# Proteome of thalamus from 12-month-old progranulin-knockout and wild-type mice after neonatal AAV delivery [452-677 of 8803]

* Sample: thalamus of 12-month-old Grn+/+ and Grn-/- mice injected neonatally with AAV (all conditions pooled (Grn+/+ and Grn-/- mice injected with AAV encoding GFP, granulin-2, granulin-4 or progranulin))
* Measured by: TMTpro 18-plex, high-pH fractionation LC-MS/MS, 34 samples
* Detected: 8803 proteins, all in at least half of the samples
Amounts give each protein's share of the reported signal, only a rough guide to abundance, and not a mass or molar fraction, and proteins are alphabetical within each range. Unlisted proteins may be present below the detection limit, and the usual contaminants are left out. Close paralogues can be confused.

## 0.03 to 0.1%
{"Gene": "Abr", "Protein id": "A0A571BG95", "Protein name": "Active breakpoint cluster region-related protein"}
{"Gene": "aco1", "Protein id": "Q8VDC3", "Protein name": "Cytoplasmic aconitase"}
{"Gene": "Acsbg1", "Protein id": "Q99PU5", "Protein name": "Long-chain-fatty-acid--CoA ligase ACSBG1"}
{"Gene": "Actn1", "Protein id": "A1BN54", "Protein name": "Alpha actinin 1a"}
{"Gene": "Actr1b", "Protein id": "Q8R5C5", "Protein name": "Beta-centractin"}
{"Gene": "Actr3", "Protein id": "Q3TGW0", "Protein name": "Uncharacterized protein"}
{"Gene": "Afg3l2", "Protein id": "Q8JZQ2", "Protein name": "Mitochondrial inner membrane m-AAA protease component AFG3L2"}
{"Gene": "Ahcy", "Protein id": "P50247", "Protein name": "Adenosylhomocysteinase"}
{"Gene": "Ahsa1", "Protein id": "Q8BK64", "Protein name": "Activator of 90 kDa heat shock protein ATPase homolog 1"}
{"Gene": "Akr1a1", "Protein id": "Q9JII6", "Protein name": "Aldo-keto reductase family 1 member A1"}
{"Gene": "Akr1b1", "Protein id": "P45376", "Protein name": "Aldo-keto reductase family 1 member B1"}
{"Gene": "Aldh1a1", "Protein id": "P24549", "Protein name": "Aldehyde dehydrogenase 1A1"}
{"Gene": "Aldh2", "Protein id": "P47738", "Protein name": "Aldehyde dehydrogenase, mitochondrial"}
{"Gene": "Aldh7a1", "Protein id": "Q9DBF1", "Protein name": "Alpha-aminoadipic semialdehyde dehydrogenase"}
{"Gene": "Ampd2", "Protein id": "Q9DBT5", "Protein name": "AMP deaminase 2"}
{"Gene": "Ank1", "Protein id": "A0A0R4J1N7", "Protein name": "Ankyrin-1"}
{"Gene": "Anxa7", "Protein id": "Q922A2", "Protein name": "Annexin"}
{"Gene": "Ap1g1", "Protein id": "Q8CBB7", "Protein name": "AP-1 complex subunit gamma"}
{"Gene": "Arfgef2", "Protein id": "A2A5R2", "Protein name": "Brefeldin A-inhibited guanine nucleotide-exchange protein 2"}
{"Gene": "Arhgap35", "Protein id": "Q91YM2", "Protein name": "Rho GTPase-activating protein 35"}
{"Gene": "Arhgdia", "Protein id": "Q99PT1", "Protein name": "Rho GDP-dissociation inhibitor 1"}
{"Gene": "Arpc1a", "Protein id": "Q9R0Q6", "Protein name": "Actin-related protein 2/3 complex subunit 1A"}
{"Gene": "Arpc2", "Protein id": "Q9CVB6", "Protein name": "Actin-related protein 2/3 complex subunit 2"}
{"Gene": "Asrgl1", "Protein id": "Q8C0M9", "Protein name": "Isoaspartyl peptidase/L-asparaginase"}
{"Gene": "Atad3a", "Protein id": "Q925I1", "Protein name": "ATPase family AAA domain-containing protein 3A"}
{"Gene": "Atl1", "Protein id": "Q8BH66", "Protein name": "Atlastin-1"}
{"Gene": "Atp2b3", "Protein id": "A2ALL9", "Protein name": "Calcium-transporting ATPase"}
{"Gene": "Atp5pd", "Protein id": "Q9DCX2", "Protein name": "ATP synthase peripheral stalk subunit d, mitochondrial"}
{"Gene": "Atp6v0d1", "Protein id": "P51863", "Protein name": "V-type proton ATPase subunit d 1"}
{"Gene": "Atp6v1d", "Protein id": "P57746", "Protein name": "V-type proton ATPase subunit D"}
{"Gene": "Baiap2", "Protein id": "Q8BKX1", "Protein name": "BAR/IMD domain-containing adapter protein 2"}
{"Gene": "Bdh1", "Protein id": "Q80XN0", "Protein name": "D-beta-hydroxybutyrate dehydrogenase, mitochondrial"}
{"Gene": "Cab39", "Protein id": "Q06138", "Protein name": "Calcium-binding protein 39"}
{"Gene": "Cadm3", "Protein id": "Q99N28", "Protein name": "Cell adhesion molecule 3"}
{"Gene": "Calb1", "Protein id": "P12658", "Protein name": "Calbindin"}
{"Gene": "Camk2d", "Protein id": "A0A0G2JGS4", "Protein name": "Calcium/calmodulin-dependent protein kinase type II subunit delta"}
{"Gene": "Cap1", "Protein id": "P40124", "Protein name": "Adenylyl cyclase-associated protein 1"}
{"Gene": "Cask", "Protein id": "O70589", "Protein name": "Peripheral plasma membrane protein CASK"}
{"Gene": "Cbr1", "Protein id": "P48758", "Protein name": "Carbonyl reductase [NADPH] 1"}
{"Gene": "Cct7", "Protein id": "Q3TJN2", "Protein name": "T-complex protein 1 subunit eta"}
{"Gene": "Cep170", "Protein id": "Q6A065", "Protein name": "Centrosomal protein of 170 kDa"}
{"Gene": "Clip2", "Protein id": "Q9Z0H8", "Protein name": "CAP-Gly domain-containing linker protein 2"}
{"Gene": "Cntn2", "Protein id": "Q3UH39", "Protein name": "Uncharacterized protein"}
{"Gene": "Cntnap2", "Protein id": "E9QNF7", "Protein name": "Contactin-associated protein-like 2"}
{"Gene": "Copa", "Protein id": "Q8CIE6", "Protein name": "Coatomer subunit alpha"}
{"Gene": "Coro1c", "Protein id": "Q5PPQ7", "Protein name": "Coronin"}
{"Gene": "Coro2b", "Protein id": "Q8BH44", "Protein name": "Coronin-2B"}
{"Gene": "Cox5b", "Protein id": "P19536", "Protein name": "Cytochrome c oxidase subunit 5B, mitochondrial"}
{"Gene": "Cox6b1", "Protein id": "P56391", "Protein name": "Cytochrome c oxidase subunit 6B1"}
{"Gene": "Cpe", "Protein id": "Q00493", "Protein name": "Carboxypeptidase E"}
{"Gene": "Cplx2", "Protein id": "P84086", "Protein name": "Complexin-2"}
{"Gene": "Cse1l", "Protein id": "Q9ERK4", "Protein name": "Exportin-2"}
{"Gene": "Ctnnd2", "Protein id": "E9QKH8", "Protein name": "Catenin delta-2"}
{"Gene": "Cttn", "Protein id": "Q60598", "Protein name": "Src substrate cortactin"}
{"Gene": "Cul3", "Protein id": "Q9JLV5", "Protein name": "Cullin-3"}
{"Gene": "Cul5", "Protein id": "Q9D5V5", "Protein name": "Cullin-5"}
{"Gene": "Dars1", "Protein id": "Q922B2", "Protein name": "Aspartate--tRNA ligase, cytoplasmic"}
{"Gene": "Dbn1", "Protein id": "Q9QXS6", "Protein name": "Drebrin"}
{"Gene": "Dctn2", "Protein id": "Q99KJ8", "Protein name": "Dynactin subunit 2"}
{"Gene": "Ddx17", "Protein id": "Q501J6", "Protein name": "Probable ATP-dependent RNA helicase DDX17"}
{"Gene": "Ddx39b", "Protein id": "Q9Z1N5", "Protein name": "Spliceosome RNA helicase Ddx39b"}
{"Gene": "Ddx3y", "Protein id": "Q62095", "Protein name": "ATP-dependent RNA helicase DDX3Y"}
{"Gene": "Ddx5", "Protein id": "A1L333", "Protein name": "DEAD (Asp-Glu-Ala-Asp) box polypeptide 5"}
{"Gene": "Dip2b", "Protein id": "Q3UH60", "Protein name": "Disco-interacting protein 2 homolog B"}
{"Gene": "Dlg2", "Protein id": "A0A338P6J0", "Protein name": "Disks large homolog 2"}
{"Gene": "Dlg3", "Protein id": "Q80TH1", "Protein name": "MKIAA1232 protein"}
{"Gene": "Dpysl4", "Protein id": "O35098", "Protein name": "Dihydropyrimidinase-related protein 4"}
{"Gene": "Dync1li1", "Protein id": "Q8R1Q8", "Protein name": "Cytoplasmic dynein 1 light intermediate chain 1"}
{"Gene": "Eef1a1", "Protein id": "P10126", "Protein name": "Elongation factor 1-alpha 1"}
{"Gene": "Eef1g", "Protein id": "Q9D8N0", "Protein name": "Elongation factor 1-gamma"}
{"Gene": "Ehd1", "Protein id": "Q8K1X5", "Protein name": "EH-domain containing 1"}
{"Gene": "Eif4g1", "Protein id": "E9Q9E1", "Protein name": "Eukaryotic translation initiation factor 4 gamma 1"}
{"Gene": "Fkbp4", "Protein id": "P30416", "Protein name": "Peptidyl-prolyl cis-trans isomerase FKBP4"}
{"Gene": "Flna", "Protein id": "Q8BTM8", "Protein name": "Filamin-A"}
{"Gene": "Flot2", "Protein id": "Q60634", "Protein name": "Flotillin-2"}
{"Gene": "G6pdx", "Protein id": "Q00612", "Protein name": "Glucose-6-phosphate 1-dehydrogenase X"}
{"Gene": "Gabbr1", "Protein id": "Q9WV18", "Protein name": "Gamma-aminobutyric acid type B receptor subunit 1"}
{"Gene": "Gad1", "Protein id": "P48318", "Protein name": "Glutamate decarboxylase 1"}
{"Gene": "Gad2", "Protein id": "P48320", "Protein name": "Glutamate decarboxylase 2"}
{"Gene": "Ganab", "Protein id": "Q8BHN3", "Protein name": "Neutral alpha-glucosidase AB"}
{"Gene": "Gars1", "Protein id": "Q9CZD3", "Protein name": "Glycine--tRNA ligase"}
{"Gene": "Gatd3", "Protein id": "Q9D172", "Protein name": "Glutamine amidotransferase-like class 1 domain-containing protein 3, mitochondrial"}
{"Gene": "Gcn1", "Protein id": "E9PVA8", "Protein name": "Stalled ribosome sensor GCN1"}
{"Gene": "Git1", "Protein id": "Q68FF6", "Protein name": "ARF GTPase-activating protein GIT1"}
{"Gene": "Glg1", "Protein id": "Q61543", "Protein name": "Golgi apparatus protein 1"}
{"Gene": "Glo1", "Protein id": "Q9CPU0", "Protein name": "Lactoylglutathione lyase"}
{"Gene": "Glod4", "Protein id": "Q9CPV4", "Protein name": "Glyoxalase domain-containing protein 4"}
{"Gene": "Gm7324", "Protein id": "A0A2I3BRL8", "Protein name": "Predicted gene 7324"}
{"Gene": "Gm9392", "Protein id": "C5H0E8", "Protein name": "Rap1A-retro1"}
{"Gene": "Gmps", "Protein id": "Q3THK7", "Protein name": "GMP synthase [glutamine-hydrolyzing]"}
{"Gene": "Gpd1l", "Protein id": "Q3ULJ0", "Protein name": "Glycerol-3-phosphate dehydrogenase 1-like protein"}
{"Gene": "Gphn", "Protein id": "A0JNY3", "Protein name": "Molybdopterin molybdenumtransferase"}
{"Gene": "Gpr158", "Protein id": "Q8C419", "Protein name": "Metabotropic glycine receptor"}
{"Gene": "Gria2", "Protein id": "P23819", "Protein name": "Glutamate receptor 2"}
{"Gene": "Grin1", "Protein id": "A2AI21", "Protein name": "Glutamate receptor ionotropic, NMDA 1"}
{"Gene": "Gripap1", "Protein id": "A2AEW8", "Protein name": "GRIP1-associated protein 1"}
{"Gene": "Grm1", "Protein id": "P97772", "Protein name": "Metabotropic glutamate receptor 1"}
{"Gene": "Grm3", "Protein id": "Q9QYS2", "Protein name": "Metabotropic glutamate receptor 3"}
{"Gene": "Gstm5", "Protein id": "P48774", "Protein name": "Glutathione S-transferase Mu 5"}
{"Gene": "H1-4", "Protein id": "P43274", "Protein name": "Histone H1.4"}
{"Gene": "H2ax", "Protein id": "P27661", "Protein name": "Histone H2AX"}
{"Gene": "H3f3a", "Protein id": "F8WI35", "Protein name": "Histone H3"}
{"Gene": "H4c1", "Protein id": "P62806", "Protein name": "Histone H4"}
{"Gene": "Hadhb", "Protein id": "Q99JY0", "Protein name": "Trifunctional enzyme subunit beta, mitochondrial"}
{"Gene": "Hip1r", "Protein id": "Q9JKY5", "Protein name": "Huntingtin-interacting protein 1-related protein"}
{"Gene": "Hnrnpa3", "Protein id": "Q8BG05", "Protein name": "Heterogeneous nuclear ribonucleoprotein A3"}
{"Gene": "Hnrnpd", "Protein id": "Q60668", "Protein name": "Heterogeneous nuclear ribonucleoprotein D0"}
{"Gene": "Hnrnpul2", "Protein id": "Q00PI9", "Protein name": "Heterogeneous nuclear ribonucleoprotein U-like protein 2"}
{"Gene": "Hpcal1", "Protein id": "P62748", "Protein name": "Hippocalcin-like protein 1"}
{"Gene": "Hspg2", "Protein id": "E9PZ16", "Protein name": "Basement membrane-specific heparan sulfate proteoglycan core protein"}
{"Gene": "Hyou1", "Protein id": "Q9JKR6", "Protein name": "Hypoxia up-regulated protein 1"}
{"Gene": "Iars1", "Protein id": "Q8BU30", "Protein name": "Isoleucine--tRNA ligase, cytoplasmic"}
{"Gene": "Impa1", "Protein id": "Q924B0", "Protein name": "Inositol-1-monophosphatase"}
{"Gene": "Inpp4a", "Protein id": "F6V2U0", "Protein name": "Inositol polyphosphate-4-phosphatase type I A"}
{"Gene": "Kalrn", "Protein id": "A2CG49", "Protein name": "Kalirin"}
{"Gene": "Kif2a", "Protein id": "E0CZ72", "Protein name": "Kinesin-like protein"}
{"Gene": "Kif5b", "Protein id": "Q61768", "Protein name": "Kinesin-1 heavy chain"}
{"Gene": "Ktn1", "Protein id": "A0A087WQQ5", "Protein name": "Kinectin"}
{"Gene": "Lap3", "Protein id": "Q9CPY7", "Protein name": "Cytosol aminopeptidase"}
{"Gene": "Lasp1", "Protein id": "Q61792", "Protein name": "LIM and SH3 domain protein 1"}
{"Gene": "Lmnb1", "Protein id": "P14733", "Protein name": "Lamin-B1"}
{"Gene": "Lrrc7", "Protein id": "A0A0G2JDT9", "Protein name": "Leucine-rich repeat-containing protein 7"}
{"Gene": "Lsamp", "Protein id": "Q3TYE5", "Protein name": "Limbic system-associated membrane protein"}
{"Gene": "Lta4h", "Protein id": "P24527", "Protein name": "Leukotriene A-4 hydrolase"}
{"Gene": "Mag", "Protein id": "P20917", "Protein name": "Myelin-associated glycoprotein"}
{"Gene": "Maoa", "Protein id": "Q3TPD9", "Protein name": "Amine oxidase"}
{"Gene": "Map2k1", "Protein id": "P31938", "Protein name": "Dual specificity mitogen-activated protein kinase kinase 1"}
{"Gene": "Mical3", "Protein id": "A0A5F8MPU7", "Protein name": "[F-actin]-monooxygenase MICAL3"}
{"Gene": "Mprip", "Protein id": "Q5SWZ5", "Protein name": "Myosin phosphatase Rho-interacting protein"}
{"Gene": "Mtcl3", "Protein id": "Q6NZL0", "Protein name": "Microtubule cross-linking factor 3"}
{"Gene": "Mtco2", "Protein id": "P00405", "Protein name": "Cytochrome c oxidase subunit 2"}
{"Gene": "Mthfd1l", "Protein id": "Q3V3R1", "Protein name": "Monofunctional C1-tetrahydrofolate synthase, mitochondrial"}
{"Gene": "Myef2", "Protein id": "Q8C854", "Protein name": "Myelin expression factor 2"}
{"Gene": "Nars", "Protein id": "A0A498WGK2", "Protein name": "Asparaginyl-tRNA synthetase"}
{"Gene": "Ndufa10", "Protein id": "Q99LC3", "Protein name": "NADH dehydrogenase [ubiquinone] 1 alpha subcomplex subunit 10, mitochondrial"}
{"Gene": "Ndufa4", "Protein id": "Q62425", "Protein name": "Cytochrome c oxidase subunit NDUFA4"}
{"Gene": "Ndufs2", "Protein id": "Q91WD5", "Protein name": "NADH dehydrogenase [ubiquinone] iron-sulfur protein 2, mitochondrial"}
{"Gene": "Nono", "Protein id": "Q3UM20", "Protein name": "Uncharacterized protein"}
{"Gene": "Nrxn1", "Protein id": "Q9CS84", "Protein name": "Neurexin-1"}
{"Gene": "Nudc", "Protein id": "O35685", "Protein name": "Nuclear migration protein nudC"}
{"Gene": "Ogt", "Protein id": "Q8CGY8", "Protein name": "UDP-N-acetylglucosamine--peptide N-acetylglucosaminyltransferase 110 kDa subunit"}
{"Gene": "Ola1", "Protein id": "Q3TJF2", "Protein name": "Obg-like ATPase 1"}
{"Gene": "Opcml", "Protein id": "G5E8G3", "Protein name": "Opioid-binding protein/cell adhesion molecule-like"}
{"Gene": "Pacs1", "Protein id": "Q8K212", "Protein name": "Phosphofurin acidic cluster sorting protein 1"}
{"Gene": "Pak1", "Protein id": "G5E884", "Protein name": "Non-specific serine/threonine protein kinase"}
{"Gene": "Pebp1", "Protein id": "P70296", "Protein name": "Phosphatidylethanolamine-binding protein 1"}
{"Gene": "Pfkl", "Protein id": "P12382", "Protein name": "ATP-dependent 6-phosphofructokinase, liver type"}
{"Gene": "Pfn1", "Protein id": "P62962", "Protein name": "Profilin-1"}
{"Gene": "Pfn2", "Protein id": "Q9JJV2", "Protein name": "Profilin-2"}
{"Gene": "Pgrmc1", "Protein id": "Q3TFP8", "Protein name": "Cytochrome b5 heme-binding domain-containing protein"}
{"Gene": "Phf24", "Protein id": "Q80TL4", "Protein name": "PHD finger protein 24"}
{"Gene": "Phyhipl", "Protein id": "Q8BGT8", "Protein name": "Phytanoyl-CoA hydroxylase-interacting protein-like"}
{"Gene": "Pip5k1c", "Protein id": "F8WHW6", "Protein name": "Phosphatidylinositol 4-phosphate 5-kinase type-1 gamma"}
{"Gene": "Pkp4", "Protein id": "Q68FH0", "Protein name": "Plakophilin-4"}
{"Gene": "Plxna1", "Protein id": "P70206", "Protein name": "Plexin-A1"}
{"Gene": "Por", "Protein id": "P37040", "Protein name": "NADPH--cytochrome P450 reductase"}
{"Gene": "Ppib", "Protein id": "P24369", "Protein name": "Peptidyl-prolyl cis-trans isomerase B"}
{"Gene": "Ppp1r7", "Protein id": "Q3UM45", "Protein name": "Protein phosphatase 1 regulatory subunit 7"}
{"Gene": "Ppp2cb", "Protein id": "P62715", "Protein name": "Serine/threonine-protein phosphatase 2A catalytic subunit beta isoform"}
{"Gene": "Ppp2r2a", "Protein id": "Q571J7", "Protein name": "Serine/threonine-protein phosphatase 2A 55 kDa regulatory subunit B"}
{"Gene": "Prdx3", "Protein id": "P20108", "Protein name": "Thioredoxin-dependent peroxide reductase, mitochondrial"}
{"Gene": "Prepl", "Protein id": "Q8BKS6", "Protein name": "Uncharacterized protein"}
{"Gene": "Prkar2a", "Protein id": "Q8K1M3", "Protein name": "Protein kinase, cAMP dependent regulatory, type II alpha"}
{"Gene": "Prkar2b", "Protein id": "P31324", "Protein name": "cAMP-dependent protein kinase type II-beta regulatory subunit"}
{"Gene": "Prpf8", "Protein id": "Q99PV0", "Protein name": "Pre-mRNA-processing-splicing factor 8"}
{"Gene": "Prrt2", "Protein id": "E9PUL5", "Protein name": "Proline-rich transmembrane protein 2"}
{"Gene": "Psap", "Protein id": "Q3U8C4", "Protein name": "Uncharacterized protein"}
{"Gene": "Psat1", "Protein id": "Q99K85", "Protein name": "Phosphoserine aminotransferase"}
{"Gene": "Psma1", "Protein id": "Q9R1P4", "Protein name": "Proteasome subunit alpha type-1"}
{"Gene": "Psmc3", "Protein id": "O88685", "Protein name": "26S proteasome regulatory subunit 6A"}
{"Gene": "Psmd1", "Protein id": "Q3TXS7", "Protein name": "26S proteasome non-ATPase regulatory subunit 1"}
{"Gene": "Psmd3", "Protein id": "P14685", "Protein name": "26S proteasome non-ATPase regulatory subunit 3"}
{"Gene": "Ptprd", "Protein id": "Q64487", "Protein name": "Receptor-type tyrosine-protein phosphatase delta"}
{"Gene": "Qdpr", "Protein id": "Q8BVI4", "Protein name": "Dihydropteridine reductase"}
{"Gene": "Rab10", "Protein id": "P61027", "Protein name": "Ras-related protein Rab-10"}
{"Gene": "Rab11b", "Protein id": "P46638", "Protein name": "Ras-related protein Rab-11B"}
{"Gene": "Rab7a", "Protein id": "P51150", "Protein name": "Ras-related protein Rab-7a"}
{"Gene": "Rabep1", "Protein id": "O35551", "Protein name": "Rab GTPase-binding effector protein 1"}
{"Gene": "Rack1", "Protein id": "P68040", "Protein name": "Small ribosomal subunit protein RACK1"}
{"Gene": "Ranbp2", "Protein id": "Q9ERU9", "Protein name": "E3 SUMO-protein ligase RanBP2"}
{"Gene": "Rap1gap", "Protein id": "A2ALS5", "Protein name": "Rap1 GTPase-activating protein 1"}
{"Gene": "Rapgef2", "Protein id": "A0A0A6YWG7", "Protein name": "Rap guanine nucleotide exchange factor 2"}
{"Gene": "Rapgef4", "Protein id": "Q571A8", "Protein name": "MKIAA4040 protein"}
{"Gene": "Relch", "Protein id": "E9QM90", "Protein name": "RAB11-binding protein RELCH"}
{"Gene": "Rpl3", "Protein id": "Q3UB67", "Protein name": "Uncharacterized protein"}
{"Gene": "Rpl4", "Protein id": "Q9D8E6", "Protein name": "Large ribosomal subunit protein uL4"}
{"Gene": "Rps3", "Protein id": "P62908", "Protein name": "Small ribosomal subunit protein uS3"}
{"Gene": "Rps3a", "Protein id": "P97351", "Protein name": "Small ribosomal subunit protein eS1"}
{"Gene": "Rtcb", "Protein id": "Q99LF4", "Protein name": "RNA-splicing ligase RtcB homolog"}
{"Gene": "Sacm1l", "Protein id": "Q9EP69", "Protein name": "Phosphatidylinositol-3-phosphatase SAC1"}
{"Gene": "Sacs", "Protein id": "E9QNY8", "Protein name": "Sacsin"}
{"Gene": "Sars", "Protein id": "Q8C483", "Protein name": "Serine--tRNA ligase, cytoplasmic"}
{"Gene": "Scrn1", "Protein id": "Q9CZC8", "Protein name": "Secernin-1"}
{"Gene": "Sec31a", "Protein id": "Q3UPL0", "Protein name": "Protein transport protein Sec31A"}
{"Gene": "Sfpq", "Protein id": "Q8VIJ6", "Protein name": "Splicing factor, proline- and glutamine-rich"}
{"Gene": "Sh3gl1", "Protein id": "Q62419", "Protein name": "Endophilin-A2"}
{"Gene": "Shank1", "Protein id": "D3YZU5", "Protein name": "SH3 and multiple ankyrin repeat domains protein 1"}
{"Gene": "Shank3", "Protein id": "Q4ACU6", "Protein name": "SH3 and multiple ankyrin repeat domains protein 3"}
{"Gene": "Slc25a22", "Protein id": "Q9D6M3", "Protein name": "Mitochondrial glutamate carrier 1"}
{"Gene": "Snca", "Protein id": "O55042", "Protein name": "Alpha-synuclein"}
{"Gene": "Snd1", "Protein id": "Q78PY7", "Protein name": "Staphylococcal nuclease domain-containing protein 1"}
{"Gene": "Snrnp200", "Protein id": "Q6P4T2", "Protein name": "U5 small nuclear ribonucleoprotein 200 kDa helicase"}
{"Gene": "Sod1", "Protein id": "P08228", "Protein name": "Superoxide dismutase [Cu-Zn]"}
{"Gene": "Sod2", "Protein id": "P09671", "Protein name": "Superoxide dismutase [Mn], mitochondrial"}
{"Gene": "St13", "Protein id": "Q3U8D2", "Protein name": "TPR_REGION domain-containing protein"}
{"Gene": "Stx1a", "Protein id": "Q5D0A4", "Protein name": "Stx1a protein"}
{"Gene": "Stxbp5l", "Protein id": "Q5DQR4", "Protein name": "Syntaxin-binding protein 5-like"}
{"Gene": "Suclg2", "Protein id": "Q9Z2I8", "Protein name": "Succinate--CoA ligase [GDP-forming] subunit beta, mitochondrial"}
{"Gene": "Sv2b", "Protein id": "Q8BG39", "Protein name": "Synaptic vesicle glycoprotein 2B"}
{"Gene": "Tceal5", "Protein id": "Q8CCT4", "Protein name": "Transcription elongation factor A protein-like 5"}
{"Gene": "Tjp2", "Protein id": "A0A3B2WCN9", "Protein name": "Tight junction protein ZO-2"}
{"Gene": "Tmod2", "Protein id": "Q9JKK7", "Protein name": "Tropomodulin-2"}
{"Gene": "Tppp3", "Protein id": "Q9CRB6", "Protein name": "Tubulin polymerization-promoting protein family member 3"}
{"Gene": "Tpr", "Protein id": "F6ZDS4", "Protein name": "Nucleoprotein TPR"}
{"Gene": "Trim2", "Protein id": "Q3TPI3", "Protein name": "Uncharacterized protein"}
{"Gene": "Trim28", "Protein id": "Q62318", "Protein name": "Transcription intermediary factor 1-beta"}
{"Gene": "Trio", "Protein id": "Q0KL02", "Protein name": "Triple functional domain protein"}
{"Gene": "Ttc7b", "Protein id": "A0A1Y7VL44", "Protein name": "Tetratricopeptide repeat protein 7B"}
{"Gene": "Ube2o", "Protein id": "Q6ZPJ3", "Protein name": "(E3-independent) E2 ubiquitin-conjugating enzyme UBE2O"}
{"Gene": "Upf1", "Protein id": "Q9EPU0", "Protein name": "Regulator of nonsense transcripts 1"}
{"Gene": "Uqcrfs1", "Protein id": "Q9CR68", "Protein name": "Cytochrome b-c1 complex subunit Rieske, mitochondrial"}
{"Gene": "Usp7", "Protein id": "F8VPX1", "Protein name": "Ubiquitin carboxyl-terminal hydrolase 7"}
{"Gene": "Wars", "Protein id": "Q4FJZ4", "Protein name": "Wars protein"}
{"Gene": "Wdfy3", "Protein id": "A0A1D5RLV7", "Protein name": "WD repeat and FYVE domain-containing protein 3"}
{"Gene": "Xpo1", "Protein id": "Q6P5F9", "Protein name": "Exportin-1"}
{"Gene": "Ywhaq", "Protein id": "P68254", "Protein name": "14-3-3 protein theta"}